# mRNA export factor (UL54) in Human herpesvirus 1 [P10238]

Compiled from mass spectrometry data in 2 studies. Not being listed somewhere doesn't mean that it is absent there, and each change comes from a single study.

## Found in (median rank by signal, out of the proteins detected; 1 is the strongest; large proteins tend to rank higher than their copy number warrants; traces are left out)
- monocyte-derived mature dendritic cells (Homo sapiens with Human alphaherpesvirus 1); #200 of 3900 (1 study)
- monocyte-derived mature dendritic cells (Homo sapiens with Human alphaherpesvirus 2); #210 of 3900 (1 study)
- mature monocyte-derived dendritic cells (Homo sapiens with human herpesvirus 2); #230 of 3800 (1 study)
- mature monocyte-derived dendritic cells (Homo sapiens with human herpesvirus 1); #250 of 3800 (1 study)
- iPSC-derived neurons (Homo sapiens with Human alphaherpesvirus 1); #2200 of 8400 (1 study)

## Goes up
- human iPSC-derived (KOLF2.1J) neurons differentiated for 21 days; HSV-1 (MOI 0.1, 5 days) vs mock infection: 15-fold (n=3)
- human iPSC-derived (KOLF2.1J) neurons differentiated for 21 days; HSV-1 (MOI 1, 5 days) vs mock infection: 17-fold (n=3)
- human iPSC-derived (KOLF2.1J) neurons differentiated for 21 days; HSV-1 (MOI 5, 5 days) vs mock infection: 17-fold (n=3)
- monocyte-derived mature dendritic cells generated in culture from human blood; HSV-1 infection (8 h) vs mock infection: 63-fold (n=3)
- monocyte-derived mature dendritic cells generated in culture from human blood; HSV-2 infection (8 h) vs mock infection: 62-fold (n=3)